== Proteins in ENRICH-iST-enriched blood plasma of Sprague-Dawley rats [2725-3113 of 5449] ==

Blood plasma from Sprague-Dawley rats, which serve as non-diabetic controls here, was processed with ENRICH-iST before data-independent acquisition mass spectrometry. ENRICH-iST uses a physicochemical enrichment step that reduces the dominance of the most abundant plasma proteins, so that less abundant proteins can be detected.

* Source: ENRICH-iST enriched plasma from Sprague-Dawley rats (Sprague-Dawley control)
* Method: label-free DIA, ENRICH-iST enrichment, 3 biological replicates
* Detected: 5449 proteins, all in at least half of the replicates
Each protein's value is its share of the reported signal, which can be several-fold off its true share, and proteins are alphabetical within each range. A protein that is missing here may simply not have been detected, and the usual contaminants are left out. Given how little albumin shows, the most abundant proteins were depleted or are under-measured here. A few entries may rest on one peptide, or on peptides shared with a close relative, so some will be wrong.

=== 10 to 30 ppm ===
Disintegrin and metalloproteinase domain-containing protein 15 (Adam15); Adenylate cyclase type 5 (Adcy5); Acylglycerol kinase, mitochondrial (Agk); A-kinase anchor protein 12 (Akap12); ATPase inhibitor, mitochondrial (Atp5if1); Coiled-coil domain-containing protein 43 (Ccdc43); Cytosolic iron-sulfur assembly component 2B (Ciao2b); COMM domain containing 7 (Commd7); Cystatin-S (Cst4); Cullin 2 (Cul2); Elongin-C (Eloc); Ig-like domain-containing protein (ENSRNOG00000063329); FAM3 metabolism regulating signaling molecule A (Fam3a); ADP-ribosylation factor-binding protein GGA3 (Gga3); Beta-galactosidase (Glb1).
GRIP1-associated protein 1 (Gripap1); Heat shock protein beta-1 (Hspb1); Immunoglobulin superfamily, DCC subclass, member 4 (Igdcc4); Interleukin-6 receptor subunit beta (Il6st); Protein IMPACT (Impact); Type II inositol 3,4-bisphosphate 4-phosphatase (Inpp4b); Phosphatidylinositol 3,4,5-trisphosphate 5-phosphatase 2 (Inppl1); Ragulator complex protein LAMTOR3 (Lamtor3); Stromelysin-1 (Mmp3); N-alpha-acetyltransferase 35, NatC auxiliary subunit (Naa35); Nuclear pore complex protein Nup93 (Nup93); Ubiquitin thioesterase OTUB1 (Otub1); Phosphorylase b kinase regulatory subunit (Phka2); Prolyl endopeptidase (Prep); Protein arginine N-methyltransferase 1 (Prmt1).
Pumilio RNA-binding family member 2 (Pum2); RAB GTPase activating protein 1-like (Rabgap1l); Reelin (Reln); Large ribosomal subunit protein uL15 (Rpl27a); SPARC-like protein 1 (Sparcl1); Bax inhibitor 1 (Tmbim6); Trafficking protein particle complex subunit 8 (Trappc8).

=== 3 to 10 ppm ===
Ubiquitin-like protein FUBI-like (AABR07004876.1); Igh protein-like (AABR07065781.1); ATP binding cassette subfamily B member 10 (Abcb10); Broad substrate specificity ATP-binding cassette transporter ABCG2 (Abcg2); ATP-binding cassette, subfamily G (WHITE), member 3-like 3 (Abcg3l3); Angiotensin-converting enzyme (Ace); Cytosolic acyl coenzyme A thioester hydrolase (Acot7); Actin related protein 10 (Actr10); ADAMTS-like 2 (Adamtsl2); Afadin (Afdn); Agouti related neuropeptide (Agrp); S-adenosylhomocysteine hydrolase-like protein 1 (Ahcyl1).
Aldo-keto reductase family 1 member A1 (Akr1a1); Aflatoxin B1 aldehyde reductase member 2 (Akr7a2); Alpha-aminoadipic semialdehyde dehydrogenase (Aldh7a1); Acidic leucine-rich nuclear phosphoprotein 32 family member A (Anp32a); Serine/threonine-protein kinase A-Raf (Araf); Rho GTPase activating protein 28 (Arhgap28); Rho GTPase activating protein 4 (Arhgap4); Acid ceramidase (Asah1); Activating signal cointegrator 1 complex subunit 2 (Ascc2); Autophagy-related protein 9A (Atg9a); Endoplasmic reticulum transmembrane helix translocase (Atp13a1); UPF0729 protein C18orf32 homolog (B1WC88).
Beta-1,4-galactosyltransferase (B4galt7); Barrier-to-autointegration factor (Banf1); Beclin-1 (Becn1); Biogenesis of lysosome-related organelles complex 1 subunit 1 (Bloc1s1); Biliverdin reductase B (Blvrb); BMP-2 inducible kinase (Bmp2k); BolA family member 1 (Bola1); BLOC-1-related complex subunit 5 (Borcs5); Transcription factor BTF3 (Btf3); Similar to RIKEN cDNA 2310022B05 (C19h1orf198); Calpain 7 (Capn7); cysteine--tRNA ligase (Cars1).
Caspase-9 (Casp9); Coiled-coil domain containing 28A (Ccdc28a); Coiled-coil domain-containing protein 93 (Ccdc93); C-C motif chemokine 2 (Ccl2); Cyclin Y (Ccny); CD2-associated protein (Cd2ap); CD34 molecule (Cd34); Cadherin-2 (Cdh2); Cyclin-dependent kinase 16 (Cdk16); Cyclin-dependent kinase 5 (Cdk5); Cyclin dependent kinase inhibitor (Cdkn1b); Cell adhesion molecule-related/down-regulated by oncogenes (Cdon).
MICOS complex subunit Mic25 (Chchd6); Chitinase domain-containing protein 1 (Chid1); N-chimaerin (Chn1); Beta-chimaerin (Chn2); Carbohydrate sulfotransferase (Chst12); Probable cytosolic iron-sulfur protein assembly protein CIAO1 (Ciao1); Cartilage intermediate layer protein 2 (Cilp2); Creatine kinase U-type, mitochondrial (Ckmt1); CLPTM1 regulator of GABA type A receptor forward trafficking (Clptm1); COX assembly mitochondrial protein (Cmc2); Coenzyme A synthase (Coasy); Conserved oligomeric Golgi complex subunit 7 (Cog7).
Collagen type XI alpha 2 chain (Col11a2); Collagen, type VI, alpha 4 (Col6a4); COP9 signalosome complex subunit 3 (Cops3); Carnitine O-acetyltransferase (Crat); Common salivary protein 1 (Csap1); Casein kinase 1 epsilon (Csnk1e); protein-serine/threonine phosphatase (Ctdsp1); Dipeptidyl peptidase 1 (Ctsc); Cathepsin K (Ctsk); Coxsackievirus and adenovirus receptor-like (Cxadrl1); CXXC motif containing zinc binding protein (Czib); Dynactin subunit 3 (Dctn3).
DENN domain containing 4A (Dennd4a); Diacylglycerol kinase alpha (Dgka); Delta(24)-sterol reductase (Dhcr24); Dickkopf WNT signaling pathway inhibitor 3 (Dkk3); DnaJ heat shock protein family (Hsp40) member A3 (Dnaja3); DnaJ heat shock protein family (Hsp40) member B1 (Dnajb1); DnaJ homolog subfamily B member 6 (Dnajb6); DnaJ heat shock protein family (Hsp40) member C1 (Dnajc1); DnaJ heat shock protein family (Hsp40) member C11 (Dnajc11); DnaJ heat shock protein family (Hsp40) member C19 (Dnajc19); DnaJ homolog subfamily C member 2 (Dnajc2); Deoxyribonuclease-1-like 1 (Dnase1l1).
Deoxyribonuclease-2-alpha (Dnase2); Dedicator of cytokinesis 11 (Dock11); Dipeptidyl peptidase 4 (Dpp4); E3 ubiquitin-protein ligase (Dtx3l); Ecm29 proteasome adaptor and scaffold (Ecpas); Enhancer of mRNA-decapping protein 3 (Edc3); ER membrane protein complex subunit 3 (Emc3); ER membrane protein complex subunit 6 (Emc6); Endoglin (Eng); Ig-like domain-containing protein (ENSRNOG00000064041); Ig-like domain-containing protein (ENSRNOG00000064085); Ig-like domain-containing protein (ENSRNOG00000064389).
Ig-like domain-containing protein (ENSRNOG00000066785); Ig-like domain-containing protein (ENSRNOG00000066812); Ig-like domain-containing protein (ENSRNOG00000069751); ERO1-like protein alpha (Ero1a); Exocyst complex component 5 (Exoc5); Exocyst complex component (Exoc6b); Oxaloacetate tautomerase FAHD1, mitochondrial (Fahd1); F-box only protein 7 (Fbxo7); Fc fragment of IgG binding protein (Fcgbp); Fibroblast growth factor receptor (Fgfr3); Peptidyl-prolyl cis-trans isomerase FKBP8 (Fkbp8); Fibromodulin (Fmod).
Fragile X messenger ribonucleoprotein 1 (Fmr1); FERM domain containing 4B (Frmd4b); FRY microtubule binding protein (Fry); Far upstream element binding protein 3 (Fubp3); Tissue alpha-L-fucosidase (Fuca1); FUS RNA binding protein (Fus); UDP-glucose 4-epimerase (Gale); Trifunctional purine biosynthetic protein adenosine-3 (Gart); Non-lysosomal glucosylceramidase (Gba2); Ganglioside-induced differentiation-associated-protein 2 (Gdap2); Growth/differentiation factor 15 (Gdf15); Elongation factor G, mitochondrial (Gfm1).
Geranylgeranyl pyrophosphate synthase (Ggps1); GLI pathogenesis-related 1 (Glipr1); Glycolipid transfer protein domain containing 2 (Gltpd2); Guanine nucleotide-binding protein subunit alpha-15 (Gna15); Guanine nucleotide-binding protein subunit beta-5 (Gnb5); Glypican-1 (Gpc1); G-protein coupled receptor 157 (Gpr157); G-protein-signaling modulator 1 (Gpsm1); Glyoxylate and hydroxypyruvate reductase (Grhpr); Glycogen synthase kinase-3 alpha (Gsk3a); Glutathione S-transferase Mu 2 (Gstm2); Hydroxyacyl-coenzyme A dehydrogenase, mitochondrial (Hadh).
HAUS augmin-like complex subunit 8 (Haus8); E3 ubiquitin-protein ligase (Hectd1); Heterogeneous nuclear ribonucleoprotein D-like (Hnrnpdl); HPS1, biogenesis of lysosomal organelles complex 3 subunit 1 (Hps1); Insulin-like growth factor-binding protein 2 (Igfbp2); Inhibitor of nuclear factor kappa-B kinase subunit beta (Ikbkb); Ab2-183 (Il2rg); Interleukin 3 receptor subunit alpha (Il3ra); Inositol polyphosphate-1-phosphatase (Inpp1); Iron-responsive element-binding protein 2 (Ireb2); Iron-sulfur cluster assembly 2 (Isca2); Integrin alpha-1 (Itga1).
Integrin subunit beta 1 binding protein 1 (Itgb1bp1); Integral membrane protein 2C (Itm2c); ITPR interacting domain containing 2 (Itprid2); Isovaleryl-CoA dehydrogenase, mitochondrial (Ivd); Katanin p60 ATPase-containing subunit A-like 1 (Katnal1); Kelch domain containing 4 (Klhdc4); Lactamase, beta (Lactb); Laminin subunit alpha 2 (Lama2); Linker for activation of T-cells family member 1 (Lat); Delta(14)-sterol reductase LBR (Lbr); Galectin-5 (Lgals5); Galectin-9 (Lgals9).
Lipopolysaccharide-induced tumor necrosis factor-alpha factor homolog (Litaf); Lamin-B1 (Lmnb1); Direct IAP-binding protein with low pI (LOC100360940); NADH dehydrogenase [ubiquinone] 1 beta subcomplex subunit 3 (LOC103690609); Ig-like domain-containing protein (LOC500180); phosphatidate phosphatase (Lpin2); LPS responsive beige-like anchor protein (Lrba); Leucine rich repeats and calponin homology domain containing 1 (Lrch1); Leucine rich melanocyte differentiation associated (Lrmda); Leucine-rich PPR motif-containing protein, mitochondrial (Lrpprc); Leucine rich repeat containing 17 (Lrrc17); Leucine rich repeat containing 20 (Lrrc20).
Alpha-mannosidase (Man2a2); mitogen-activated protein kinase kinase kinase (Map3k5); Mitogen-activated protein kinase kinase kinase kinase 4 (Map4k4); Methionine adenosyltransferase 2 subunit beta (Mat2b); Methylmalonyl CoA epimerase (Mcee); MAM domain-containing glycosylphosphatidylinositol anchor protein 1 (Mdga1); Methyltransferase-like 26 (Mettl26); Methyltransferase like 7A (Mettl7a); Mitofusin-2 (Mfn2); F-actin monooxygenase (Mical3); Calcium uptake protein 2, mitochondrial (Micu2); Protein MIX23 (Mix23).
RING-type E3 ubiquitin transferase (Mkrn1); ER membrane protein complex subunit 5 (Mmgt1); Methylmalonyl-CoA mutase, mitochondrial (Mmut); Mitochondrial pyruvate carrier 1 (Mpc1); Mitochondrial ribosomal protein S2 (Mrps2); Mitochondrial carrier 1 (Mtch1); 5-formyltetrahydrofolate cyclo-ligase (Mthfs); Myotubularin (Mtm1); Serine/threonine-protein kinase mTOR (Mtor); Mucin-13 (Muc13); Unconventional myosin-XVIIIa (Myo18a); Unconventional myosin-Vb (Myo5b).
N(alpha)-acetyltransferase 50, NatE catalytic subunit (Naa50); N-acyl-phosphatidylethanolamine-hydrolyzing phospholipase D (Napepld); NADH dehydrogenase [ubiquinone] iron-sulfur protein 2, mitochondrial (Ndufs2); Neudesin (Nenf); Peptide-N(4)-(N-acetyl-beta-glucosaminyl)asparagine amidase (Ngly1); Ninein (Nin); Nischarin (Nisch); Neuronal cell adhesion molecule (Nrcam); 5'-nucleotidase domain containing 3 (Nt5dc3); Negative regulator of ubiquitin-like proteins 1 (Nub1); Nucleotide binding protein-like (Nubpl); Nuclear FMR1 interacting protein 2 (Nufip2).
Nuclear transport factor 2 (Nutf2); Olfactomedin-like 2A (Olfml2a); Calcium release-activated calcium modulator 2 protein (Orai2); Oxysterol-binding protein (Osbpl8); ubiquitinyl hydrolase 1 (Otud4); Ig kappa chain C region, A allele (P01836); Par-3 family cell polarity regulator beta (Pard3b); Prostate androgen-regulated mucin-like protein 1 homolog (Parm1); Poly (ADP-ribose) polymerase family, member 12 (Parp12); Protein PAT1 homolog 1 (Patl1); Phenazine biosynthesis-like domain-containing protein (Pbld); Pre-B-cell leukemia transcription factor-interacting protein 1 (Pbxip1).
Pericentriolar material 1 (Pcm1); Proprotein convertase subtilisin/kexin type 5 (Pcsk5); Proprotein convertase subtilisin/kexin type 6 (Pcsk6); Ethanolamine-phosphate cytidylyltransferase (Pcyt2); PDZ domain-containing protein 2 (Pdzd2); Pseudopodium-enriched atypical kinase 1 (Peak1); Protein pelota homolog (Pelo); Xaa-Pro dipeptidase (Pepd); Serine/threonine-protein phosphatase PGAM5, mitochondrial (Pgam5); Phosphatidylinositol 4-kinase type 2-alpha (Pi4k2a); GPI ethanolamine phosphate transferase 1 (Pign); Phosphoinositide-3-kinase adaptor protein 1 (Pik3ap1).
Phosphatidylinositol 3-kinase catalytic subunit type 3 (Pik3c3); Phospholipase A2, group XIIB (Pla2g12b); Putative phospholipase B-like 2 (Plbd2); 5'-3' exonuclease PLD3 (Pld3); Pleckstrin homology domain-containing family F member 1 (Plekhf1); Pleckstrin homology domain-containing family O member 1 (Plekho1); Protein O-glucosyltransferase 2 (Poglut2); Serine/threonine-protein phosphatase 2A 56 kDa regulatory subunit (Ppp2r5e); Protein phosphatase 6, regulatory subunit 3 (Ppp6r3); 5'-AMP-activated protein kinase catalytic subunit alpha-2 (Prkaa2); cAMP-dependent protein kinase catalytic subunit beta (Prkacb); Protein kinase C beta type (Prkcb).
cGMP-dependent protein kinase (Prkg1); Serine protease 23 (Prss23); Protein prune homolog 2 (Prune2); Proactivator polypeptide-like 1 (Psapl1); Proteasome subunit beta type-2 (Psmb2); Proteasome subunit beta type-3 (Psmb3); Proteasome subunit beta type-6 (Psmb6); Proteasome subunit beta type-9 (Psmb9); Zinc binding alcohol dehydrogenase, domain containing 2 (Ptgr3); Tyrosine-protein phosphatase non-receptor type 7 (Ptpn7); Receptor-type tyrosine-protein phosphatase epsilon (Ptpre); Pyrroline-5-carboxylate reductase 2 (Pycr2).
Bombesin receptor-activated protein C6orf89 homolog (Q6P6G2); Ras-related protein Rab-9A (Rab9a); RAB9B, member RAS oncogene family (Rab9b); Prenylated Rab acceptor protein 1 (Rabac1); Geranylgeranyl transferase type-2 subunit beta (Rabggtb); UV excision repair protein RAD23 (Rad23a); Ral GTPase-activating protein subunit alpha-1 (Ralgapa1); Rap1 GTPase-GDP dissociation stimulator 1 (Rap1gds1); Ras-related protein Rap-2 (Rap2c); Fam134c protein (Retreg3); All-trans-retinol 13,14-reductase (Retsat); Regulator of G-protein signaling 7 (Rgs7).
Inactive rhomboid protein (Rhbdf2); Ribonuclease H2 subunit A (Rnaseh2a); E3 ubiquitin-protein ligase RNF114 (Rnf114); E3 ubiquitin protein ligase (Rnf20); RNA polymerase II-associated protein 3 (Rpap3); Large ribosomal subunit protein eL14 (Rpl14); Large ribosomal subunit protein uL23 (Rpl23a); Large ribosomal subunit protein uL10 (Rplp0); Small ribosomal subunit protein eS19 (Rps19); RT1 class Ib, locus S3 (RT1-S3); Histocompatibility 2, T region locus 24 (RT1-T24-4); Sarcosine dehydrogenase, mitochondrial (Sardh).
Ribosome maturation protein SBDS (Sbds); SET binding factor 1 (Sbf1); Secretory carrier-associated membrane protein 4 (Scamp4); Sec1 family domain containing 2 (Scfd2); Secretogranin-3 (Scg3); Secernin 3 (Scrn3); Stromal cell derived factor 2 (Sdf2); Actin-histidine N-methyltransferase (Setd3); NAD-dependent protein deacetylase sirtuin-2 (Sirt2); Sodium-dependent phosphate transporter 2 (Slc20a2); Solute carrier family 2, facilitated glucose transporter member 4 (Slc2a4); Solute carrier family 35 member B2 (Slc35b2).
Solute carrier family 39 member 10 (Slc39a10); Zinc transporter ZIP11 (Slc39a11); Zinc transporter SLC39A7 (Slc39a7); Small ArfGAP2 (Smap2); Small integral membrane protein 5 (Smim5); Sphingomyelin phosphodiesterase 2 (Smpd2); SNARE-associated protein Snapin (Snapin); Vacuolar-sorting protein SNF8 (Snf8); Sorting nexin 19 (Snx19); Sorting nexin 29 (Snx29); Sorting nexin 4 (Snx4); SPARC (Sparc).
Spastin (Spast); SPRY domain-containing protein 7 (Spryd7); Serine and arginine rich splicing factor 7 (Srsf7); Serine/threonine-protein kinase 17B (Stk17b); Serine/threonine kinase 38 (Stk38); Syntaxin-18 (Stx18); Syntaxin-6 (Stx6); Switching B-cell complex subunit SWAP70 (Swap70); Syncollin (Sycn); Transforming, acidic coiled-coil containing protein 3 (Tacc3); TAL bHLH transcription factor 1, erythroid differentiation factor (Tal1); TBC1 domain family member 1 (Tbc1d1).
TBC1 domain family member 23 (Tbc1d23); Tubulin-specific chaperone D (Tbcd); Tubulin-specific chaperone cofactor E-like protein (Tbcel); Tudor domain-containing protein 3 (Tdrd3); Mitochondrial import inner membrane translocase subunit Tim10 (Timm10); Mitochondrial import inner membrane translocase subunit Tim22 (Timm22); Mitochondrial import inner membrane translocase subunit Tim8 A (Timm8a); Transmembrane protein 168 (Tmem168); Transmembrane protein 214 (Tmem214); Lamina-associated polypeptide 2, isoform beta (Tmpo); Similar to tumor protein, translationally-controlled 1 (Tpt1-ps1); Trafficking protein particle complex subunit 13 (Trappc13).
Trafficking protein particle complex subunit 2-like protein (Trappc2l); Trafficking protein particle complex subunit 6B (Trappc6b); Translocator protein (Tspo); Tetratricopeptide repeat domain 7B (Ttc7b); RNA uridylyltransferase (Tut7); Taxilin alpha (Txlna); Thioredoxin domain-containing protein 9 (Txndc9); Ubiquitin-associated protein 2 (Ubap2); Ubiquitin-conjugating enzyme E2G 2 (Ube2g2); SUMO-conjugating enzyme UBC9 (Ube2i); Ubiquitin carboxyl-terminal hydrolase isozyme L3 (Uchl3); Uridine 5'-monophosphate synthase (Umps).
Protein unc-119 homolog A (Unc119); Cytochrome b-c1 complex subunit 8 (Uqcrq); ubiquitinyl hydrolase 1 (Usp8); Spermatogenesis-defective protein 39 homolog (Vipas39); Vacuolar protein sorting-associated protein 11 homolog (Vps11); VPS26 retromer complex component B (Vps26b); VPS37A subunit of ESCRT-I (Vps37a); von Willebrand factor A domain-containing protein 5A (Vwa5a); WASH complex subunit 4 (Washc4); WD repeat domain 11 (Wdr11); WD repeat domain phosphoinositide-interacting protein 2 (Wipi2); Serine/threonine-protein kinase WNK4 (Wnk4).
5'-3' exoribonuclease 1 (Xrn1); Xylulose kinase (Xylb); Protein YIPF5 (Yipf5); YTH domain-containing family protein (Ythdf3).